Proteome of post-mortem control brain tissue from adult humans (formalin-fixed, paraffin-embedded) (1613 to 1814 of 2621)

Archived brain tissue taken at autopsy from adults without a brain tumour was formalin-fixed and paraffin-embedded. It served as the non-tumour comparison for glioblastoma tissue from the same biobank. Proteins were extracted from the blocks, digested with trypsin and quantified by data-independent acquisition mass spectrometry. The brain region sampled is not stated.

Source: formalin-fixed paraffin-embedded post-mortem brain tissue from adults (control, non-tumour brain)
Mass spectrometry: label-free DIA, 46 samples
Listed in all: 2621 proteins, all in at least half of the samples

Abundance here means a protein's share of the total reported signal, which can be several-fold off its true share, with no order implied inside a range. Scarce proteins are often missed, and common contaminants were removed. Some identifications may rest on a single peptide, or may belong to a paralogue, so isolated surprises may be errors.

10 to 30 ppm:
Short-chain specific acyl-CoA dehydrogenase, mitochondrial (ACADS)
Short/branched chain specific acyl-CoA dehydrogenase, mitochondrial (ACADSB)
Acyl-CoA-binding domain-containing protein 7 (ACBD7)
Beta-centractin (ACTR1B)
Actin-related protein 3B (ACTR3B)
Disintegrin and metalloproteinase domain-containing protein 23 (ADAM23)
ADP-ribosylhydrolase ARH3 (ADPRS)
Acylglycerol kinase, mitochondrial (AGK)
Angiotensinogen (AGT)
AH receptor-interacting protein (AIP)
Ankyrin-1 (ANK1)
AP-3 complex subunit sigma-1 (AP3S1)
Coatomer subunit delta (ARCN1)
Rho GTPase-activating protein 23 (ARHGAP23)
Arpin (ARPIN)
Beta-1,4-glucuronyltransferase 1 (B4GAT1)
Brain and acute leukemia cytoplasmic protein (BAALC)
Basal cell adhesion molecule (BCAM)
BCAS3 microtubule associated cell migration factor (BCAS3)
2-oxoisovalerate dehydrogenase subunit alpha, mitochondrial (BCKDHA)
Bcl-2-associated transcription factor 1 (BCLAF1)
Breakpoint cluster region protein (BCR)
Bleomycin hydrolase (BLMH)
3'(2'),5'-bisphosphate nucleotidase 1 (BPNT1)
Mitotic checkpoint protein BUB3 (BUB3)
Calmodulin-regulated spectrin-associated protein 3 (CAMSAP3)
F-actin-capping protein subunit alpha-1 (CAPZA1)
Coiled-coil domain-containing protein 124 (CCDC124)
Coiled-coil domain-containing protein 22 (CCDC22)
Cell death-inducing p53-target protein 1 (CDIP1)
Coronin-2B (CORO2B)
Cytochrome c oxidase subunit 6C (COX6C)
Carnitine O-palmitoyltransferase 2, mitochondrial (CPT2)
CREB-regulated transcription coactivator 1 (CRTC1)
Cold shock domain-containing protein E1 (CSDE1)
Casein kinase I isoform epsilon (CSNK1E)
Casein kinase II subunit beta (CSNK2B)
ATP-dependent RNA helicase DDX1 (DDX1)
Disco-interacting protein 2 homolog B (DIP2B)
GTP-binding protein Di-Ras2 (DIRAS2)
DnaJ homolog subfamily A member 3, mitochondrial (DNAJA3)
DnaJ homolog subfamily B member 4 (DNAJB4)
Dihydropyrimidinase (DPYS)
Ethylmalonyl-CoA decarboxylase (ECHDC1)
Epidermal growth factor receptor (EGFR)
EH domain-containing protein 1 (EHD1)
Eukaryotic translation initiation factor 3 subunit A (EIF3A)
Eukaryotic translation initiation factor 3 subunit I (EIF3I)
Eukaryotic translation initiation factor 4 gamma 1 (EIF4G1)
Eukaryotic translation initiation factor 4 gamma 2 (EIF4G2)
Engulfment and cell motility protein 1 (ELMO1)
Elongin-B (ELOB)
ER membrane protein complex subunit 2 (EMC2)
Ectonucleoside triphosphate diphosphohydrolase 2 (ENTPD2)
Endoplasmic reticulum aminopeptidase 1 (ERAP1)
Exocyst complex component 1 (EXOC1)
Exocyst complex component 5 (EXOC5)
FAS-associated factor 1 (FAF1)
Protein FAM241B (FAM241B)
Protein FAM98B (FAM98B)
IgGFc-binding protein (FCGBP)
Tyrosine-protein kinase Fyn (FYN)
Lysosomal alpha-glucosidase (GAA)
Galactocerebrosidase (GALC)
Ganglioside-induced differentiation-associated protein 1-like 1 (GDAP1L1)
GMP reductase 2 (GMPR2)
GMP synthase [glutamine-hydrolyzing] (GMPS)
Guanine nucleotide-binding protein subunit beta-5 (GNB5)
COP9 signalosome complex subunit 1 (GPS1)
Beta-adrenergic receptor kinase 1 (GRK2)
Metabotropic glutamate receptor 5 (GRM5)
Haloacid dehalogenase-like hydrolase domain-containing protein 2 (HDHD2)
3-hydroxyisobutyryl-CoA hydrolase, mitochondrial (HIBCH)
Hydroxymethylglutaryl-CoA synthase, cytoplasmic (HMGCS1)
Heterogeneous nuclear ribonucleoprotein H (HNRNPH1)
Heat shock factor-binding protein 1 (HSBP1)
(3R)-3-hydroxyacyl-CoA dehydrogenase (HSD17B8)
Heat shock protein beta-8 (HSPB8)
Hsp70-binding protein 1 (HSPBP1)
Inosine-5'-monophosphate dehydrogenase 2 (IMPDH2)
Isochorismatase domain-containing protein 1 (ISOC1)
Integrin alpha-2 (ITGA2)
Uncharacterized protein KIAA0513 (KIAA0513)
Sickle tail protein homolog (KIAA1217)
Kinesin-1 heavy chain (KIF5B)
Laminin subunit alpha-2 (LAMA2)
Plastin-2 (LCP1)
Leucine-rich repeat LGI family member 4 (LGI4)
Lysozyme C (LYZ)
Microtubule-associated protein 1S (MAP1S)
C-Jun-amino-terminal kinase-interacting protein 3 (MAPK8IP3)
Acyl-coenzyme A thioesterase MBLAC2 (MBLAC2)
Methylcrotonoyl-CoA carboxylase beta chain, mitochondrial (MCCC2)
Misshapen-like kinase 1 (MINK1)
Protein MMP24OS (MMP24OS)
Methylthioribose-1-phosphate isomerase (MRI1)
Large ribosomal subunit protein mL38 (MRPL38)
ATP synthase F(0) complex subunit 8 (MT-ATP8)
Metaxin-1 (MTX1)
NEDD8-activating enzyme E1 regulatory subunit (NAE1)
Nucleosome assembly protein 1-like 1 (NAP1L1)
Nicotinate phosphoribosyltransferase (NAPRT)
Nck-associated protein 1 (NCKAP1)
BOS complex subunit NCLN (NCLN)
Neuronal calcium sensor 1 (NCS1)
Protein NDRG3 (NDRG3)
NADH dehydrogenase [ubiquinone] 1 alpha subcomplex subunit 5 (NDUFA5)
Acyl carrier protein, mitochondrial (NDUFAB1)
NADH dehydrogenase [ubiquinone] 1 alpha subcomplex assembly factor 3 (NDUFAF3)
Nebulette (NEBL)
Neurogenic locus notch homolog protein 1 (NOTCH1)
Neuronal pentraxin-1 (NPTX1)
5'-nucleotidase (NT5E)
OCIA domain-containing protein 1 (OCIAD1)
Optineurin (OPTN)
Polyadenylate-binding protein 1 (PABPC1)
Protein PAXX (PAXX)
Protocadherin-9 (PCDH9)
Protein piccolo (PCLO)
Prenylcysteine oxidase 1 (PCYOX1)
2',5'-phosphodiesterase 12 (PDE12)
Peroxisomal membrane protein 11B (PEX11B)
Phosphoribosylformylglycinamidine synthase (PFAS)
Membrane-associated progesterone receptor component 2 (PGRMC2)
GPI-anchor transamidase component PIGT (PIGT)
Membrane-associated phosphatidylinositol transfer protein 1 (PITPNM1)
Plexin-B1 (PLXNB1)
Patatin-like phospholipase domain-containing protein 6 (PNPLA6)
Amidophosphoribosyltransferase (PPAT)
Protein phosphatase methylesterase 1 (PPME1)
Prolargin (PRELP)
Phosphoribosyl pyrophosphate synthase-associated protein 2 (PRPSAP2)
Proline-rich transmembrane protein 1 (PRRT1)
Proteasome subunit beta type-5 (PSMB5)
Proteasome subunit beta type-7 (PSMB7)
26S proteasome non-ATPase regulatory subunit 8 (PSMD8)
Proteasome inhibitor PI31 subunit (PSMF1)
Phosphatidylserine synthase 2 (PTDSS2)
Glutamine--tRNA ligase (QARS1)
Ras-related protein Rab-12 (RAB12)
Ras-related protein Rab-35 (RAB35)
Rab GTPase-binding effector protein 2 (RABEP2)
Rap1 GTPase-activating protein 1 (RAP1GAP)
Retinol dehydrogenase 14 (RDH14)
Receptor expression-enhancing protein 1 (REEP1)
RalBP1-associated Eps domain-containing protein 1 (REPS1)
Chaperone Ric-8A (RIC8A)
Rho-associated protein kinase 2 (ROCK2)
Protein rogdi homolog (ROGDI)
Large ribosomal subunit protein uL16 (RPL10)
RUS family member 1 (RUSF1)
Ryanodine receptor 2 (RYR2)
Secretory carrier-associated membrane protein 1 (SCAMP1)
Protein SCO2 homolog, mitochondrial (SCO2)
SCRIB
Protein transport protein Sec23A (SEC23A)
Serpin B9 (SERPINB9)
Seizure 6-like protein (SEZ6L)
Splicing factor 3B subunit 1 (SF3B1)
Endophilin-B1 (SH3GLB1)
Serine/threonine-protein kinase SIK3 (SIK3)
NAD-dependent protein deacylase sirtuin-5, mitochondrial (SIRT5)
Sodium/potassium/calcium exchanger 2 (SLC24A2)
Sorting nexin-5 (SNX5)
Sorting nexin-6 (SNX6)
Sortilin-related receptor (SORL1)
SLIT-ROBO Rho GTPase-activating protein 2 (SRGAP2)
SLIT-ROBO Rho GTPase-activating protein 3 (SRGAP3)
Serine/arginine repetitive matrix protein 2 (SRRM2)
Serine/arginine-rich splicing factor 9 (SRSF9)
Stathmin-2 (STMN2)
Protein stum homolog (STUM)
Syntaxin-binding protein 5 (STXBP5)
Activated RNA polymerase II transcriptional coactivator p15 (SUB1)
SURP and G-patch domain-containing protein 2 (SUGP2)
Synaptotagmin-12 (SYT12)
TAR DNA-binding protein 43 (TARDBP)
Threonine--tRNA ligase 1, cytoplasmic (TARS1)
TBC1 domain family member 15 (TBC1D15)
TBC1 domain family member 24 (TBC1D24)
Protein-glutamine gamma-glutamyltransferase 2 (TGM2)
Tight junction protein 1 (TJP1)
Tight junction protein 2 (TJP2)
Thymidine kinase 2, mitochondrial (TK2)
Delta(14)-sterol reductase TM7SF2 (TM7SF2)
Transmembrane emp24 domain-containing protein 7 (TMED7)
Transmembrane protein 160 (TMEM160)
Tripeptidyl-peptidase 2 (TPP2)
Transcription intermediary factor 1-beta (TRIM28)
TSC22 domain family protein 1 (TSC22D1)
Translin (TSN)
Translin-associated protein X (TSNAX)
Tau-tubulin kinase 1 (TTBK1)
Thymidine phosphorylase (TYMP)
Cytochrome b-c1 complex subunit Rieske, mitochondrial (UQCRFS1)
Ubiquitin carboxyl-terminal hydrolase 7 (USP7)
Prefoldin subunit 3 (VBP1)
Vacuolar protein sorting-associated protein 52 homolog (VPS52)
Vesicle transport through interaction with t-SNAREs homolog 1B (VTI1B)
WD repeat domain phosphoinositide-interacting protein 2 (WIPI2)
Serine/threonine-protein kinase WNK1 (WNK1)
Tyrosine-protein kinase Yes (YES1)